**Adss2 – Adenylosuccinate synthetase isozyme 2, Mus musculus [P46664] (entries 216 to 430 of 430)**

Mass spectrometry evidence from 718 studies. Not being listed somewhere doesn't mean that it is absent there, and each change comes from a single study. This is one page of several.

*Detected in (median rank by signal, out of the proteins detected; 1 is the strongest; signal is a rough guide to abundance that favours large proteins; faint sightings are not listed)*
cortex  rank 1100 of 3400 (4 studies, 390 to 1500)
B cells  rank 1400 of 4700 (2 studies, 1100 to 1600)
cortical astrocytes  rank 690 of 1200 (1 study)
cerebrospinal fluid  rank 1100 of 2800 (1 study)
granulosa cells  rank 1100 of 3200 (1 study)
subcutaneous white adipose tissue  rank 1600 of 6100 (3 studies, 1500 to 1800)
cerebellum  rank 1400 of 4500 (10 studies, middle half 1200 to 1400)
sublingual gland  rank 1300 of 3900 (1 study)
distal colon  rank 1600 of 6000 (1 study)
tail tendon  rank 990 of 2300 (1 study)
cecum  rank 1300 of 4200 (1 study)
liver  rank 1500 of 5100 (75 studies, middle half 1200 to 1800)
proximal colon  rank 1600 of 5900 (1 study)
3T3-L1 adipocytes  rank 1100 of 3000 (1 study)
small intestine epithelium  rank 1400 of 4200 (2 studies, 1300 to 1400)
primary neurons  rank 2000 of 9200 (1 study)
dorsal root ganglion macrophages  rank 920 of 1900 (1 study)
Pfa1 embryonic fibroblasts  rank 940 of 1900 (1 study)
colon  rank 1300 of 3400 (11 studies, middle half 1100 to 1500)
nucleus accumbens  rank 890 of 1700 (4 studies, 610 to 1200)
caudate putamen  rank 840 of 1500 (1 study)
dorsal root ganglion  rank 2000 of 7900 (3 studies, 1300 to 2700)
medial forebrain bundle  rank 850 of 1500 (1 study)
mammary tumor cells  rank 1200 of 2800 (2 studies, 540 to 1800)
submandibular gland  rank 1400 of 3900 (1 study)
cancer-associated fibroblasts  rank 1700 of 5500 (1 study)
splenic CD4+ T cells  rank 920 of 1700 (1 study)
aortic arch  rank 920 of 1700 (1 study)
Hoxb8 progenitor cells  rank 1600 of 4800 (1 study)
colon epithelial cells  rank 1700 of 5800 (4 studies, 340 to 2100)
lymph node fibroblastic reticular cells  rank 1200 of 2800 (1 study)
blood basophils  rank 1400 of 3700 (1 study)
brain endothelial cells  rank 1500 of 4300 (5 studies, 1300 to 1800)
Hoxb8-FL cells  rank 1200 of 2600 (1 study)
bone marrow-derived dendritic cells  rank 1200 of 2900 (2 studies, 1000 to 1400)
monocytic MDSCs  rank 1000 of 1900 (1 study)
C2C12 myotubes  rank 1400 of 3600 (3 studies, 260 to 1600)
brown adipose tissue  rank 1600 of 4600 (9 studies, middle half 1200 to 1800)
epididymal white adipose tissue  rank 1600 of 4600 (4 studies, 1400 to 1600)
ventral mesencephalon  rank 900 of 1500 (1 study)
lens fiber cells  rank 1100 of 2300 (1 study)
cochlea  rank 850 of 1300 (1 study)
splenic red pulp macrophages  rank 2000 of 6400 (1 study)
alveolar macrophages  rank 1600 of 4000 (1 study)
kidney cortex  rank 1100 of 1800 (1 study)
colon (Mus musculus with Citrobacter rodentium)  rank 1700 of 4700 (1 study)
aortic root  rank 1300 of 2400 (1 study)
hepatocytes  rank 1800 of 4900 (4 studies, 730 to 3700)
visceral adipose tissue  rank 2100 of 6300 (2 studies, 1900 to 2200)
subcutaneous adipose tissue  rank 2100 of 6200 (2 studies, 2000 to 2100)
microglia  rank 1900 of 5200 (9 studies, middle half 1600 to 2200)
MIN6 cells  rank 2400 of 8300 (1 study)
hippocampal slice culture  rank 1100 of 1800 (1 study)
colonic mucus  rank 1000 of 1500 (1 study)
EpH4 cells  rank 1100 of 1800 (1 study)
forebrain excitatory neurons  rank 1800 of 4700 (1 study)
reprogrammed hepatocytes  rank 1700 of 3800 (1 study)
primary hepatocytes  rank 1900 of 4900 (2 studies, 960 to 2800)
sperm  rank 1800 of 4200 (3 studies, 1500 to 2000)
glomerulus  rank 1800 of 4100 (4 studies, 1500 to 2100)
Y1 cells  rank 1600 of 3400 (1 study)
diaphragm  rank 2200 of 6100 (1 study)
kidney abscess (Mus musculus with Staphylococcus aureus)  rank 1300 of 2100 (1 study)
Hoxb8-derived neutrophils  rank 1800 of 3900 (1 study)
cultured hippocampal neurons  rank 1900 of 4400 (1 study)
liver endothelial cells  rank 1900 of 4100 (1 study)
lens  rank 1600 of 3100 (2 studies, 1400 to 1900)
neural retina  rank 2300 of 6200 (2 studies, 2000 to 2700)
superior mesenteric artery  rank 1500 of 2400 (1 study)
inhibitory forebrain neurons  rank 1800 of 3800 (1 study)
KP-1 cells  rank 1800 of 3600 (1 study)
kidney (Mus musculus with Mouse kidney parvovirus)  rank 1400 of 2100 (1 study)
medial prefrontal cortex  rank 1500 of 2400 (1 study)
glomerular endothelial cells  rank 1900 of 4000 (1 study)
mixed forebrain culture  rank 1900 of 3300 (1 study)
skeletal muscle  rank 2500 of 5600 (4 studies, 640 to 3100)
rectus femoris muscle  rank 1800 of 2700 (1 study)
circle of Willis  rank 2200 of 4000 (1 study)
mast cells  rank 3000 of 6600 (1 study)
colon epithelium (Mus musculus with Citrobacter rodentium)  rank 3300 of 6300 (1 study)
right atrium  rank 3100 of 5500 (2 studies, 2900 to 3200)
heart  rank 2900 of 4800 (8 studies, middle half 2400 to 3200)
retina  rank 3000 of 4800 (7 studies, 2300 to 3400)
cardiomyocytes  rank 3300 of 5800 (2 studies, 2400 to 4200)
left atrium  rank 3200 of 5300 (2 studies, 3100 to 3200)
intestinal crypts  rank 2800 of 4100 (1 study)
mammary xenograft tumor (Homo sapiens with Mus musculus)  rank 4400 of 8100 (1 study)

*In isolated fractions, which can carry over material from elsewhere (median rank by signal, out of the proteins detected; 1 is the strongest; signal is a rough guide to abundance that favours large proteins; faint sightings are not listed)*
T-cell blasts, exosomes  rank 53 of 3100 (1 study)
bone marrow, cytoplasm  rank 220 of 7300 (1 study)
C2C12 cells, cytoplasm  rank 300 of 6900 (1 study)
gonadal white adipocytes, culture medium  rank 310 of 6900 (1 study)
9091 pancreatic cancer cells, culture medium  rank 230 of 2700 (1 study)
pancreatic cancer cells, culture medium  rank 260 of 2800 (1 study)
small intestinal epithelial cells, cytosol  rank 400 of 4900 (1 study)
bone marrow-derived macrophages, culture medium  rank 210 of 1200 (1 study)
embryonic stem cells, acid-extracted histones  rank 210 of 1200 (1 study)
pancreatic cancer cell lines, culture medium  rank 170 of 650 (1 study)
stem cells, chromatin  rank 440 of 4300 (1 study)
embryonic fibroblasts, cytoplasm  rank 320 of 2000 (1 study)
bone marrow c-Kit+ cells, culture medium  rank 240 of 1000 (1 study)
iKras PDAC cells, OOPS organic phase  rank 380 of 2600 (1 study)
embryonic stem cells, cytosol  rank 420 of 3300 (1 study)
astrocytes, culture medium  rank 460 of 3400 (1 study)
SCLC cells, extracellular vesicles  rank 380 of 2300 (1 study)
4T1 cells, extracellular vesicles  rank 270 of 1100 (1 study)
Renca cells, extracellular vesicles  rank 240 of 840 (1 study)
mesothelial cells, cytosol  rank 550 of 4200 (1 study)
lung, extracellular vesicles  rank 520 of 3600 (1 study)
8661 pancreatic cancer cells, culture medium  rank 450 of 2600 (1 study)
T-cell blasts, T-cell immunological synaptosomes  rank 530 of 3300 (1 study)
brain endothelial cells, culture medium  rank 420 of 2000 (1 study)
embryonic stem cells, nucleus  rank 620 of 4200 (1 study)
cortical neuron neurites, neurites  rank 650 of 4500 (1 study)
hippocampus, cytosol  rank 870 of 7800 (1 study)
cortical cultures, culture medium  rank 510 of 2500 (1 study)
cerebral cortex, cytosol  rank 960 of 8200 (1 study)
cerebral cortex, synaptoneurosomes  rank 1000 of 8600 (1 study)
bone marrow neutrophils, neutrophil extracellular traps  rank 760 of 4600 (1 study)
brain microvessels, microvascular fragments  rank 1100 of 9100 (1 study)
cortical cultures, culture medium (Mus musculus with Human alphaherpesvirus 1)  rank 570 of 2600 (1 study)
brain, synaptic vesicles  rank 680 of 3100 (1 study)
E0771 LM2 cells, plasma membrane  rank 720 of 3300 (1 study)
MC38 cells, culture medium  rank 530 of 1800 (1 study)
bone marrow, membranes  rank 1200 of 8500 (1 study)
liver, cytoplasm  rank 1100 of 6600 (1 study)
bone marrow neutrophils, neutrophil extracellular traps (Mus musculus with SFTS virus)  rank 900 of 4200 (1 study)
liver, post-nuclear supernatant  rank 880 of 3800 (1 study)
embryonic stem cells, chromatin  rank 1300 of 7900 (1 study)
hepatic stellate cells, cytosol  rank 830 of 3100 (1 study)
cortical neuron soma, soma  rank 1200 of 5800 (1 study)
striatum, synaptosomes  rank 1400 of 7800 (1 study)
brain, synaptoneurosomes  rank 1100 of 4300 (1 study)
MH-S cells, extracellular vesicles  rank 1200 of 4300 (1 study)
hippocampus, synaptosomes  rank 1300 of 5000 (3 studies, 870 to 1900)
cerebral cortex, synaptosomes  rank 1500 of 6400 (2 studies, 1300 to 1600)
pancreas, soluble fraction  rank 1200 of 4000 (1 study)

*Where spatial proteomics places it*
cytosol  E14TG2a cells
cytoplasm  liver

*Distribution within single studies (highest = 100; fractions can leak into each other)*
thymus 100, spleen 56, lung 17, kidney 14
MII oocytes 100, late 1-cell embryo 99, 4-cell embryo 96, late 2-cell embryo 92, down to blastocyst 29
BV-2 cells 100, cultured microglia 58, microglia 17
bone marrow 100, brain 78, spleen 63, stomach 60, down to heart 9
sciatic nerve 100, paw skin 46, dorsal spinal cord 39, dorsal root ganglion 29
fractions of neural stem cells: cytosol 100, whole 49, nucleus 6
fractions of 4T1 cells: large extracellular vesicles 100, 2800 g pellet 91, blebbisomes 72, small extracellular vesicles 59, down to motile vesicles 39

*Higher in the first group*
conditioned medium of lethally irradiated mouse 3T3-J2 fibroblast feeder cells | low-quality vs standard-quality feeder layer, medium at 6 h | 8.2× (n=3)
conditioned medium of lethally irradiated mouse 3T3-J2 fibroblast feeder cells | low-quality vs standard-quality feeder layer, medium at 16 h | 2.9× (n=3)
primary B cells from mouse lymph nodes, activated in culture | LPS + IL-4 stimulation vs naive | 2.6× (n=3)
primary B cells from mouse lymph nodes | activated vs naive | 3× (n=3)
CD19+ B cells sorted from lymph nodes of adult C57BL/6 mice | LPS and IL-4 (24 h) vs naive | 1.7× (n=3)
B cells purified from lymph nodes of adult C57BL/6 mice | anti-CD40 + IL-4 (40 h) vs naive | 1.9× (n=3)
B cells purified from lymph nodes of adult C57BL/6 mice | anti-IgM (40 h) vs naive | 2.7× (n=3)
B cells purified from lymph nodes of adult C57BL/6 mice | anti-IgM + anti-CD40 (40 h) vs naive | 2.9× (n=3)
B cells purified from lymph nodes of adult C57BL/6 mice | anti-IgM + anti-CD40 + IL-4 (40 h) vs naive | 3.3× (n=3)
B cells purified from lymph nodes of adult C57BL/6 mice | anti-IgM + IL-4 (40 h) vs naive | 3.6× (n=3)
C2C12 mouse myotubes | sorafenib vs DMSO | 1.6× (n=3)
naive CD4 T cells sorted from lymph nodes of mice | 24 h anti-CD3/CD28 activation vs resting, wild type | 2.3× (n=3)
CD8+ T cells from wild-type mice | CD3/CD28 stimulation for 48 h vs not stimulated, Foxk1 knockout | 2.3× (n=4)
conditioned Opti-MEM medium (secretome) of doxycycline-induced Cas9 mouse embryonic fibroblasts | Dmxl1 and Dmxl2 double knockout vs control sgRNA | 1.5× (n=5)
epiblast-like cells differentiated for 48 h from mouse J1 embryonic stem cells vs naive mouse J1 embryonic stem cells cultured in 2i/LIF | epiblast-like cells (48 h differentiation) vs naive embryonic stem cells, both wild type | 1.5× (n=3)
epididymal visceral white adipose tissue of mice | 4 weeks high-fat diet then 4 weeks chow vs 8 weeks regular chow | 4.6× (n=5)
medium conditioned for 24 h by gonadal white adipose tissue adipocytes from high-fat-diet-fed mice | medium from Atg7 knockout adipocytes vs medium from wild type adipocytes, both on high-fat diet | 2.5× (n=4)
livers of adult female mice after 24 h fasting | hepatocyte Tsc1 knockout with RagA GTP vs wild type | 1.3× (n=4)
cytoplasmic fraction of livers from 3-month-old C57BL/6 mice | hepatocyte-specific Atg7 knockout vs control | 2.2×
liver of mice | partial hepatectomy vs control | 1.7× (n=7)
whole lung of C57BL/6 mice | old (24 months) vs young (3 months) | 2.7× (n=4)
CD11b-positive microglia isolated from cerebrum of mice | APP NL-G-F knock-in vs wild type, 12 months old | 2.2× (n=3)
SILAC heavy-labelled mouse MIN6 insulinoma cells | lean-mouse adipocyte EVs (ultracentrifugation) vs vehicle | 1.8× (n=4)
SILAC heavy-labelled mouse MIN6 insulinoma cells | obese-mouse adipocyte EVs (ultracentrifugation) vs vehicle | 1.6× (n=4)
naive CD4+ T cells purified from spleens of mice | 24 h activation with anti-CD3/CD28 vs resting, young mice | 3.2× (n=3)
oocytes isolated from mouse ovaries | postnatal day 5 vs day 2 | 4.2× (n=6)
sorted blood reticulocytes of mice | Maea conditional knockout vs wild type | 1.6× (n=3)
sorted blood reticulocytes of mice | Ube2h conditional knockout vs wild type | 1.7× (n=3)
sorted blood reticulocytes of mice | Ypel5 conditional knockout vs wild type | 1.3× (n=3)
sorted blood reticulocytes of mice | Ube2h conditional knockout (Vav1-Cre) vs wild type | 1.8× (n=3)
sorted blood reticulocytes of mice | Maea conditional knockout (Vav1-Cre) vs wild type | 2.1× (n=2)
flow-sorted splenic CD4+ T cells from Plasmodium chabaudi-infected mice at day 6 of infection | activated (CD11a-positive) vs control (CD11a-negative) CD4+ T cells, in P2rx7 knockout mice | 1.7× (n=3)

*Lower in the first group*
secreted proteins in concentrated culture supernatant of mouse 9091 pancreatic cancer cells | trametinib plus nintedanib (3 days) vs untreated | 2.2× (n=3)
secreted proteins in concentrated culture supernatant of mouse 9091 pancreatic cancer cells | trametinib plus nintedanib (7 days) vs untreated | 4× (n=3)
conditioned medium of primary astrocytes cultured from newborn mice | Mmp2 knockout vs wild type | 1.9× (n=7)
blastocysts from C57BL/6J female x PWK/PhJ male mice, cultured in vitro from 8-cell embryos vs full-grown oocytes of C57BL/6J female mice | blastocyst vs full-grown oocyte | 9.4× (n=2)
EpCAM+ colonic epithelial cells sorted from distal colon of C57BL/6 mice | wild-type C. rodentium-attached cells (6 dpi) vs uninfected | 1.5× (n=3)
EpCAM+ colonic epithelial cells sorted from distal colon of C57BL/6 mice | CRM12 C. rodentium-attached cells (6 dpi) vs uninfected | 1.5× (n=3)
EpCAM+ colonic epithelial cells sorted from distal colon of C57BL/6 mice | C. rodentium-attached vs non-attached cells, wild-type infection at 6 dpi | 1.6× (n=3)
EpCAM+ colonic epithelial cells sorted from distal colon of C57BL/6 mice | C. rodentium-attached vs non-attached cells, CRM12 infection at 6 dpi | 1.6× (n=3)
mouse embryonic fibroblasts and early iPSC colonies during reprogramming with Yamanaka factors | CYLD-deficient vs wild-type, day 3 of reprogramming | 3× (n=3)
mouse embryonic fibroblasts and early iPSC colonies during reprogramming with Yamanaka factors | CYLD-deficient vs wild-type, day 4 of reprogramming | 3× (n=3)
mouse embryonic stem cell-derived gastruloids | 96 h vs 0 h | 1.7× (n=3)
mouse embryonic stem cell-derived gastruloids | 120 h vs 0 h | 1.7× (n=3)
liver of C57BL/6N-background mice | Apc/Smad4 intestinal cancer cachexia vs wild-type littermates, males | 1.4× (n=2)
cytoplasmic fraction of livers from 3-month-old C57BL/6 mice | p62 T352A knock-in vs p62 wild type, both with hepatocyte Atg7 knockout | 2.1×
mouse embryonic fibroblast (MEF) cells | osmotic stress (sucrose 450 mosm/L, 24 h) vs control medium, both mock transfected | 1.5× (n=5)
oocytes isolated from mouse ovaries | postnatal day 15 vs day 10 | 1.5× (n=6)
primary hepatocytes isolated from liver of adult male C57BL/6NTac mice and 2D-cultured vs liver of adult male C57BL/6NTac mice | 24 h 2D culture of primary hepatocytes vs whole liver | 2.6× (n=8)

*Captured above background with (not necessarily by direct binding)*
streptavidin pull-downs from mouse cells expressing ectromelia virus C15 protein constructs | C15-TurboID proximity labeling vs 802-TurboID control | 4.1× (n=5)
anti-FLAG pull-downs from crosslinked chromatin of mouse embryonic stem cells | wild-type Morc3-3xFLAG rescue pull-down vs untagged control pull-down | quantified only in Morc3 wt rescue (n=3)
streptavidin pull-downs from mouse N2a cells stably expressing myc-APEX2-CCNF | APEX2-CCNF biotinylation with biotin-phenol vs without biotin-phenol | quantified only in with biotin-phenol (n=3)
anti-HA lysosome immunoprecipitates from mouse Neuro-2a neuroblastoma cells | TMEM192-3xHA anti-HA LysoIP vs untagged background, cells expressing human APOE3 | 11× (n=3)
streptavidin pull-downs from somatosensory cortex of Sim1-Cre mice (layer 5 PT neurons) | PSD-targeted TurboID vs cytoplasmic TurboID | 2.2× (n=3)

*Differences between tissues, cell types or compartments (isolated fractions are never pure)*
extracellular vesicles from mouse 4T1 breast cancer cells | MoVes vs large EVs | 3× lower (n=3)
Mus musculus | brain capillary fraction vs whole brain lysate | 4.2× lower (n=4)
Mus musculus | isolated brain endothelial cells vs full brain tissue | 1.7× lower (n=4)
Mus musculus | cTECs vs mTECs | 1.4× higher (n=3)
Mus musculus nuclear extract | kidney vs liver, ZT4 | 1.7× higher (n=3)
Mus musculus nuclear extract | kidney vs liver, ZT7 | 2.2× higher (n=3)
Mus musculus nuclear extract | kidney vs liver, ZT10 | 1.9× higher (n=3)
Mus musculus | liver vs brain | 1.3× lower (n=2)
Mus musculus | mesangial cells vs endothelial cells | 2× lower (n=5)
mouse neural stem cells | nucleus vs whole cell input | 8× lower (n=4)
mouse neural stem cells | nucleus vs cytosol | 16× lower (n=4)
Mus musculus | podocytes vs endothelial cells | 1.7× lower (n=5)
heart tissue of mice | right atrium vs right ventricle | 4× higher (n=3)
Mus musculus T-cell blasts | exosomes vs parental cell lysate | 16× higher (n=3)
Mus musculus T-cell blasts | TIS vs parental cell lysate | 19× higher (n=3)
Mus musculus | thymus vs spleen | 1.6× higher (n=3)